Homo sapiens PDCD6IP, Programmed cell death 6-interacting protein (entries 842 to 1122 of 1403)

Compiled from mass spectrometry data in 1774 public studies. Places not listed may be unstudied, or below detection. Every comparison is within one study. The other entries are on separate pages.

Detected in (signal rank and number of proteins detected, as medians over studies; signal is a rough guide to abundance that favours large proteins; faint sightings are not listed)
  cerebellum — no. 980 of 3700 (5 studies, 330 to 1300)
  lens — no. 470 of 880 (2 studies, 450 to 500)
  NLF cells — no. 960 of 3600 (1 study)
  mature scar — no. 610 of 1400 (1 study)
  143B cells — no. 1100 of 4500 (1 study)
  pluripotent stem cells — no. 1200 of 5600 (1 study)
  feces — no. 400 of 610 (1 study)
  appendix — no. 730 of 2000 (1 study)
  neuroepithelial stem cells — no. 920 of 3200 (1 study)
  HepaRG cells — no. 770 of 2200 (3 studies, 380 to 840)
  wound fluid — no. 450 of 750 (1 study)
  skeletal muscle — no. 760 of 2200 (15 studies, middle half 600 to 940)
  seminal vesicle — no. 700 of 1800 (1 study)
  double-positive cells — no. 1200 of 5800 (1 study)
  NBL-S cells — no. 1000 of 3900 (1 study)
  patient-derived glioblastoma cells — no. 1100 of 4100 (1 study)
  iPSC-derived neural stem cells — no. 650 of 1500 (1 study)
  451Lu cells — no. 1100 of 4000 (1 study)
  menstrual blood-derived mesenchymal stem cells — no. 610 of 1300 (1 study)
  dermal interstitial fluid — no. 610 of 1300 (1 study)
  cardiac microtissue — no. 980 of 3300 (1 study)
  MDA-MB-436 cells — no. 690 of 1600 (1 study)
  tumor interstitial fluid — no. 810 of 2200 (1 study)
  iPSC-derived midbrain dopaminergic neurons — no. 1400 of 6800 (2 studies, 1300 to 1600)
  right atrial appendage — no. 1100 of 3900 (1 study)
  soleus muscle — no. 1200 of 4700 (2 studies, 750 to 1600)
  duodenum — no. 630 of 1300 (2 studies, 550 to 720)
  H460 cells — no. 1200 of 4800 (2 studies, 510 to 1900)
  trigeminal ganglion — no. 840 of 2300 (1 study)
  SU-DIPGXIII cells — no. 900 of 2600 (1 study)
  glioblastoma stem cells — no. 960 of 2900 (2 studies, 270 to 1600)
  intermediate monocytes — no. 1100 of 4100 (1 study)
  H1975 cells — no. 980 of 3000 (1 study)
  high-grade glioma — no. 1000 of 3500 (2 studies, 980 to 1100)
  left ventricle myocardium — no. 940 of 2700 (2 studies, 540 to 1300)
  dental plaque (microbial community with Homo sapiens) — no. 890 of 2500 (1 study)
  CD8+ T cell clones — no. 970 of 2800 (1 study)
  epiretinal membrane — no. 620 of 1200 (1 study)
  olfactory mucosa — no. 1100 of 3300 (1 study)
  neurons — no. 1400 of 5800 (1 study)
  iPSC-derived neural stem cells (Homo sapiens with Dengue virus) — no. 720 of 1500 (1 study)
  frontal lobe — no. 1000 of 3000 (1 study)
  iPSC-derived cardiomyocyte differentiation culture — no. 1200 of 4400 (1 study)
  HK-2 cells — no. 1300 of 4600 (2 studies, 1200 to 1400)
  differentiated SH-SY5Y cells — no. 710 of 1300 (1 study)
  type 2 skeletal muscle fibers — no. 850 of 1900 (1 study)
  mammary xenograft tumor (Homo sapiens with Mus musculus) — no. 1800 of 8100 (1 study)
  H1944 cells — no. 1000 of 2700 (1 study)
  blood serum — no. 720 of 1300 (1 study)
  cytotrophoblast progenitor cells — no. 1100 of 2900 (1 study)
  rectal cancer — no. 1300 of 4000 (1 study)
  iPSC-derived neural stem cells (Homo sapiens with Zika virus) — no. 780 of 1500 (1 study)
  heart — no. 1100 of 2800 (5 studies, 670 to 1200)
  iPSC-derived skeletal muscle cells — no. 690 of 1200 (1 study)
  sural nerve — no. 630 of 920 (1 study)
  BE(2)-C cells — no. 1600 of 5400 (2 studies, 1200 to 1900)
  NCI-H660 cells — no. 2100 of 9500 (1 study)
  induced hepatocytes — no. 1700 of 5900 (1 study)
  SK-N-BE(2)-C cells — no. 1500 of 4700 (1 study)
  teratoma — no. 1300 of 3400 (1 study)
  cortical neurons — no. 1000 of 2200 (1 study)
  1411H cells — no. 1000 of 2100 (1 study)
  HSC-6 cells — no. 1300 of 3200 (1 study)
  diffuse intrinsic pontine glioma cells — no. 1200 of 2600 (1 study)
  CuFi-5 cells — no. 1400 of 3700 (1 study)
  ventricular zone — no. 1200 of 2600 (1 study)
  IMR-32 cells — no. 1400 of 3200 (1 study)
  CHP-212 cells — no. 1100 of 1900 (1 study)
  type 1 skeletal muscle fibers — no. 1100 of 1900 (1 study)
  differentiated neurons — no. 1500 of 3200 (1 study)
  SEM cells — no. 2500 of 8100 (1 study)
  CD4+ CAR-T cells — no. 2000 of 5100 (1 study)
  cortical plate — no. 1500 of 2600 (1 study)
  HEK293A cells — no. 2200 of 4400 (1 study)
  SCC-25 cells — no. 2200 of 3300 (1 study)
  intracellular in epithelial cells (Pseudomonas aeruginosa with Homo sapiens) — no. 2600 of 4200 (1 study)

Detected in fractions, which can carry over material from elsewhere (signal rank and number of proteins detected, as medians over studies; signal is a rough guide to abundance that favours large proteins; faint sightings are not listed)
  Caco-2 cells, extracellular vesicles — no. 1 of 1700 (1 study)
  HIPEC cells, extracellular vesicles (Homo sapiens with Human betaherpesvirus 5) — no. 4 of 2300 (1 study)
  HIPEC cells, extracellular vesicles — no. 4 of 2200 (1 study)
  COLO 205 cells, extracellular vesicles — no. 4 of 2100 (1 study)
  A3.01 cells, extracellular vesicles — no. 3 of 770 (1 study)
  LAPC-4 cells, extracellular vesicles — no. 9 of 5600 (1 study)
  HEK293T cells, extracellular vesicles — no. 6 of 2300 (4 studies, 4 to 14)
  IGR37 cells, insoluble secretome fraction — no. 5 of 420 (1 study)
  K562 cells, lysosomal insoluble fraction — no. 15 of 3600 (1 study)
  SK-MEL-147 cells, extracellular vesicles — no. 6 of 500 (1 study)
  OMM2.5 cells, extracellular vesicles — no. 11 of 1600 (1 study)
  YTS-1 cells, extracellular vesicles — no. 7 of 410 (1 study)
  BxPC-3 cells, extracellular vesicles (Homo sapiens with Rattus norvegicus) — no. 11 of 960 (1 study)
  LoVo cells, extracellular vesicles — no. 17 of 2000 (1 study)
  BxPC-3 cells, extracellular vesicles — no. 24 of 3600 (2 studies, 13 to 36)
  culture medium, virions (Mason-Pfizer monkey virus with Homo sapiens) — no. 5 of 140 (1 study)
  MOLM-14 cells, extracellular vesicles — no. 27 of 2800 (1 study)
  LNCaP cells, extracellular vesicles — no. 32 of 3800 (1 study)
  Expi293F cells, extracellular vesicles — no. 28 of 2900 (1 study)
  K562 cells, NP-40-soluble fraction — no. 39 of 5400 (1 study)
  brain microvascular endothelial cells, extracellular vesicles (Homo sapiens with Escherichia coli) — no. 20 of 1200 (1 study)
  PC-3 cells, extracellular vesicles — no. 21 of 1000 (3 studies, 18 to 68)
  H1299 cells, extracellular vesicles — no. 19 of 640 (1 study)
  seminal plasma, extracellular vesicles — no. 36 of 2200 (1 study)
  K562 cells, extracellular vesicles — no. 32 of 1700 (2 studies, 16 to 49)
  ARPE-19 cells, extracellular vesicles — no. 33 of 1700 (1 study)
  MT-2 cells, extracellular vesicles (Homo sapiens with human T-lymphotropic virus 1) — no. 19 of 570 (1 study)
  Huh7 cells, cytoplasm — no. 66 of 5700 (1 study)
  HT-29 cells, extracellular vesicles — no. 42 of 2300 (1 study)
  786-O cells, extracellular vesicles — no. 23 of 690 (1 study)
  cardiac progenitor cells, extracellular vesicles — no. 28 of 960 (2 studies, 28 to 29)
  MIHA cells, extracellular vesicles — no. 40 of 1800 (1 study)
  PANC-1 cells, extracellular vesicles — no. 52 of 2500 (1 study)
  PLB-985 cells, extracellular vesicles (Homo sapiens with Aspergillus fumigatus) — no. 42 of 1500 (1 study)
  nasal epithelial cells, mucus — no. 69 of 4000 (1 study)
  HCT116 cells, extracellular vesicles — no. 40 of 1200 (2 studies, 13 to 67)
  PLB-985 cells, extracellular vesicles — no. 51 of 1500 (1 study)
  bronchial epithelial cells, mucus — no. 86 of 4000 (1 study)
  amniotic fluid, extracellular vesicles — no. 80 of 3400 (3 studies, 65 to 140)
  MCF10A cells, extracellular vesicles — no. 40 of 820 (4 studies, 13 to 58)
  endothelial cells, extracellular vesicles — no. 48 of 1100 (1 study)
  pancreatic cancer cell lines, culture medium — no. 96 of 4100 (1 study)
  SW480 cells, extracellular vesicles — no. 60 of 1600 (2 studies, 47 to 74)
  metastatic melanoma tissue, extracellular vesicles — no. 120 of 6000 (1 study)
  NCI-H358 cells in decellularized lung scaffold, extracellular matrix extract (Homo sapiens with Rattus norvegicus) — no. 84 of 3000 (1 study)
  SupT1 cells, virions (Homo sapiens with Human immunodeficiency virus 1) — no. 31 of 370 (1 study)
  MDA-MB-468 cells, culture medium — no. 80 of 2400 (1 study)
  glioma cells, extracellular vesicles — no. 51 of 980 (1 study)
  DiFi cells, extracellular nanoparticles — no. 61 of 1300 (1 study)
  salivary pellicle, pellicle — no. 36 of 430 (1 study)
  saliva, extracellular vesicles — no. 54 of 900 (2 studies, 51 to 57)
  A549 cells, late endosomes (Homo sapiens with Influenza A virus) — no. 150 of 7200 (1 study)
  Jurkat cells, extracellular vesicles — no. 100 of 3100 (2 studies, 76 to 130)
  appendix, lysosome-enriched fraction — no. 85 of 2100 (1 study)
  MDA-MB-231 cells, culture medium — no. 97 of 2700 (3 studies, 96 to 270)
  colorectal cancer cell lines, culture medium — no. 120 of 4100 (1 study)
  MDA-MB-231 cells, sheddome supernatant — no. 86 of 2100 (1 study)
  lung cancer cell lines, culture medium — no. 120 of 4100 (1 study)
  NCI-H2081 cells, culture medium — no. 72 of 1400 (1 study)
  HUVEC, extracellular vesicles (Homo sapiens with Zika virus) — no. 49 of 660 (1 study)
  iPSC-derived astrocytes, extracellular vesicles — no. 120 of 3600 (1 study)
  MCF7 cells, extracellular vesicles — no. 86 of 2000 (5 studies, 27 to 340)
  iPSC-derived astrocytes, extracellular vesicles (Homo sapiens with JC polyomavirus) — no. 120 of 3600 (1 study)
  vascular smooth muscle cells, extracellular vesicles — no. 98 of 2300 (2 studies, 52 to 140)
  COLO 205 cells, culture medium — no. 96 of 2200 (1 study)
  fibroblasts, cytosol — no. 170 of 6100 (1 study)
  C91/PL cells, virions (Homo sapiens with Human T-lymphotropic virus 1) — no. 99 of 2100 (1 study)
  cancer-associated fibroblasts, culture medium — no. 140 of 4100 (1 study)
  fibroblasts, cytosol (Homo sapiens with Murine respirovirus) — no. 170 of 5900 (1 study)
  MDA-MB-231 cells, exosomes — no. 53 of 530 (1 study)
  cerebral cortex, synaptoneurosomes — no. 170 of 5400 (1 study)
  HEK293 cells, culture medium — no. 100 of 1900 (2 studies, 91 to 120)
  HEK293T cells, lysosomes — no. 120 of 2700 (1 study)
  bronchial epithelial cells, apical secretome — no. 55 of 500 (1 study)
  MDA-MB-231 cells, perchloric acid-soluble fraction — no. 58 of 540 (1 study)
  K562 cells, lysosomes — no. 150 of 3700 (1 study)
  angular gyrus, sarkosyl-insoluble fraction — no. 220 of 7500 (1 study)
  MHCCLM3 cells, extracellular vesicles — no. 99 of 1500 (1 study)
  Ewing sarcoma xenograft tumors, plasma membrane (Homo sapiens with Mus musculus) — no. 120 of 1800 (1 study)
  AGS cells, extracellular vesicles (Homo sapiens with Helicobacter pylori) — no. 110 of 1600 (1 study)
  HCC4018 cells, culture medium — no. 110 of 1500 (1 study)
  breast fibroblasts, extracellular vesicles — no. 99 of 1100 (1 study)
  KM12L4a cells, culture medium — no. 150 of 2700 (1 study)
  HT-1197 cells, amyloid fraction — no. 110 of 1500 (1 study)
  RKO cells, culture medium — no. 140 of 2200 (1 study)
  Huh7 cells, culture medium — no. 110 of 1400 (1 study)
  AGS cells, extracellular vesicles — no. 120 of 1400 (1 study)
  urine, extracellular vesicles — no. 100 of 1100 (11 studies, middle half 16 to 120)
  MDA-MB-231 cells, extracellular vesicles — no. 110 of 1200 (9 studies, middle half 45 to 180)
  U937 cells, culture medium — no. 150 of 2100 (1 study)
  MHCC97L cells, extracellular vesicles — no. 120 of 1500 (1 study)
  placental mesenchymal stromal cells, extracellular vesicles — no. 97 of 880 (1 study)
  SUIT-2 cells, culture medium — no. 140 of 1900 (1 study)
  neutrophils, cytosol — no. 130 of 1500 (1 study)
  LoVo cells, culture medium — no. 160 of 2100 (1 study)
  H1703 cells, culture medium — no. 120 of 1100 (1 study)
  HCT116 cells, culture medium — no. 170 of 2400 (2 studies, 110 to 230)
  trophectoderm stem cells, extracellular vesicles — no. 170 of 2300 (1 study)
  HT-29 cells, culture medium — no. 160 of 2200 (1 study)
  HNSCC cell lines, culture medium — no. 190 of 3000 (1 study)
  breast adipose tissue, extracellular vesicles — no. 170 of 2300 (1 study)
  HEK293T cells, microsomes — no. 290 of 6400 (1 study)
  carotid atherosclerotic plaque, extracellular vesicles — no. 110 of 980 (2 studies, 93 to 140)
  HBEC34-KT cells, culture medium — no. 140 of 1400 (1 study)
  medulloblastoma cell lines, extracellular vesicles — no. 50 of 180 (1 study)
  LS1034 cells, culture medium — no. 280 of 5700 (1 study)
  LN-308 cells, culture medium — no. 120 of 1100 (1 study)
  virions (Zaire ebolavirus with Homo sapiens) — no. 220 of 3300 (1 study)
  A549 cells, early endosomes (Homo sapiens with Influenza A virus) — no. 330 of 7400 (1 study)
  AsPC-1 cells, culture medium — no. 140 of 1300 (1 study)
  cerebrospinal fluid, extracellular vesicles — no. 120 of 880 (2 studies, 64 to 170)
  fibroblasts, organelles (Homo sapiens with Murine respirovirus) — no. 330 of 6700 (1 study)
  plasma cells, cell surface — no. 240 of 3500 (1 study)
  keratinocytes, integrin adhesion complexes — no. 160 of 1500 (1 study)
  MIA PaCa-2 cells, culture medium — no. 210 of 2500 (3 studies, 160 to 450)
  HEK293 cells, soluble fraction — no. 280 of 4300 (1 study)
  DOK cells, migrasomes — no. 200 of 2300 (1 study)
  MRC-5 cells, extracellular vesicles — no. 120 of 860 (2 studies, 100 to 140)
  bronchoalveolar lavage fluid, depleted of abundant proteins — no. 150 of 1200 (2 studies, 140 to 150)
  SK-OV-3 cells, extracellular vesicles — no. 150 of 1200 (1 study)
  engineered vascular tissue, soluble extract — no. 390 of 8100 (1 study)
  RL95-2 cells, extracellular vesicles — no. 160 of 1400 (1 study)
  prostate cancer cells, culture medium — no. 260 of 3600 (2 studies, 200 to 320)
  HUVEC, culture medium — no. 250 of 3100 (1 study)
  regulatory T cells, extracellular vesicles — no. 130 of 840 (1 study)
  CD4+ T cells, extracellular vesicles — no. 140 of 1000 (1 study)
  IMR-90 cells, soluble fraction — no. 380 of 7100 (1 study)
  HEK293T cells, FUS droplets — no. 220 of 2400 (1 study)
  WI-26 fibroblasts, culture medium — no. 200 of 2000 (1 study)
  MDA-MB-231 cells, nucleus — no. 310 of 4600 (1 study)
  brain microvessels, microvessels — no. 190 of 1600 (1 study)
  MDA-MB-231 cells, cytosol — no. 310 of 4200 (1 study)
  primary NK cells, extracellular vesicles — no. 200 of 1700 (1 study)
  fibroblasts, organelles — no. 390 of 6700 (1 study)
  JEG-3 cells, extracellular vesicles (Homo sapiens with Zika virus) — no. 190 of 1600 (1 study)
  HepG2 cells, mitochondria — no. 200 of 1700 (1 study)
  brain microvascular endothelial cells, culture medium — no. 200 of 1700 (1 study)
  aortic valve, extracellular vesicles — no. 150 of 900 (1 study)
  CD8+ T cells, extracellular vesicles — no. 120 of 580 (1 study)
  engineered vascular tissue, ECM-enriched extract (guanidine) — no. 440 of 7800 (1 study)
  IMR-90 cells, insoluble fraction — no. 430 of 7300 (1 study)
  PANC-1 cells, culture medium — no. 240 of 2200 (2 studies, 230 to 240)
  skin, cellular extract — no. 190 of 1500 (1 study)
  salivary pellicle, 3-min pellicle — no. 110 of 440 (1 study)
  natural killer cells, extracellular vesicles — no. 140 of 700 (1 study)
  Jurkat cells, SMA-resistant membranes — no. 200 of 1500 (1 study)
  MM.1S cells, cell surface — no. 280 of 2900 (1 study)
  brain microvascular endothelial cells, extracellular vesicles — no. 200 of 1500 (3 studies, 19 to 330)
  spinal cord, synaptoneurosomes — no. 390 of 5500 (1 study)
  AC16 cells, extracellular vesicles — no. 240 of 2000 (1 study)
  fibroblasts, culture medium — no. 190 of 1300 (1 study)
  IMR-90 cells, lysosomes — no. 190 of 1300 (1 study)
  RT4 cells, amyloid fraction — no. 190 of 1300 (1 study)
  ASC52telo cells, extracellular vesicles — no. 320 of 3700 (1 study)
  BEL-1 cells, cell surface — no. 260 of 2300 (1 study)
  BV-173 cells, cell surface — no. 280 of 2500 (1 study)
  L363 cells, cell surface — no. 300 of 3000 (1 study)
  HCT116 cells, cytoplasm — no. 300 of 3000 (2 studies, 120 to 490)
  Caco-2 cells, culture medium — no. 260 of 2200 (1 study)
  endothelial cell-pericyte junctions, cell-cell junctions — no. 140 of 630 (1 study)
  MRC-5 cells, membranes — no. 300 of 2800 (1 study)
  pancreatic ductal adenocarcinoma cells, secretome — no. 320 of 3100 (1 study)
  myoblasts, membranes — no. 320 of 3000 (1 study)
  BEAS-2B cells, cytoplasm — no. 370 of 3800 (1 study)
  skin fibroblasts, extracellular vesicles — no. 140 of 520 (1 study)
  AMO-1 cells, cell surface — no. 320 of 2600 (3 studies, 280 to 340)
  HEK293 cells, cytosol — no. 370 of 3500 (1 study)
  HPDE cells, culture medium — no. 280 of 2000 (1 study)
  HEK293T cells, REEP5-positive ER membrane vesicles — no. 380 of 3700 (1 study)
  pancreatic stellate cells, culture medium — no. 290 of 2100 (1 study)
  Caco-2 cells, membranes — no. 330 of 2600 (1 study)
  KE-37 cells, centrosomes — no. 350 of 3000 (1 study)
  A549 cells, culture medium — no. 340 of 2900 (2 studies, 330 to 360)
  white matter, extracellular vesicles — no. 380 of 3500 (1 study)
  HEK293F cells, cytoplasm — no. 490 of 5700 (1 study)
  HCT116 cells, membranes — no. 360 of 3100 (2 studies, 280 to 440)
  SW480 cells, culture medium — no. 400 of 3700 (2 studies, 260 to 540)
  foreskin fibroblasts, cytoplasm — no. 500 of 5900 (1 study)
  THP-1 macrophages, lipid droplets — no. 270 of 1600 (1 study)
  BLaER1 cells, chromatin — no. 470 of 4800 (1 study)
  MCF7 cells, cytosol — no. 190 of 810 (1 study)
  blood plasma, extracellular vesicles — no. 260 of 1500 (3 studies, 200 to 730)
  adipocytes, mitochondria — no. 310 of 2000 (1 study)
  KU812 cells, RNA-binding proteome — no. 260 of 1400 (1 study)
  T128 cells, cell surface — no. 370 of 2800 (1 study)
  HEK293F cells, cytosol — no. 380 of 2900 (1 study)
  MEG-01 cells, secretome — no. 340 of 2300 (1 study)
  placenta, extracellular matrix — no. 230 of 1100 (1 study)
  iPSC-derived cortical neurons, insoluble fraction — no. 410 of 3200 (1 study)
  MOLM-13 cells, mitochondria — no. 330 of 2100 (1 study)
  3D bone model, culture medium — no. 340 of 2300 (1 study)
  KG-1a cells, SMA-resistant membranes — no. 380 of 2700 (1 study)
  HF-TERT fibroblasts, cell surface (Homo sapiens with human cytomegalovirus) — no. 300 of 1700 (1 study)
  MIA PaCa-2 cells, soluble fraction — no. 330 of 2000 (1 study)
  keratinocytes, culture medium — no. 300 of 1600 (1 study)
  NCI-H358 tumoroids, extracellular matrix extract — no. 370 of 2500 (1 study)
  aorta, whole extract — no. 340 of 2000 (1 study)
  BxPC-3 cells, culture medium — no. 390 of 2600 (1 study)
  MCF7 cells, membrane and organelle fraction — no. 330 of 1800 (1 study)
  lung, extracellular vesicles — no. 330 of 1800 (1 study)
  SiHa cells, cytoplasm — no. 360 of 2200 (1 study)
  glioblastoma cells, culture medium — no. 380 of 2300 (2 studies, 320 to 430)
  SH-SY5Y cells, mitochondria — no. 430 of 3000 (1 study)
  mesenchymal stromal cells, extracellular vesicles — no. 370 of 2200 (1 study)
  kidney organoids, cellular fraction — no. 510 of 4100 (1 study)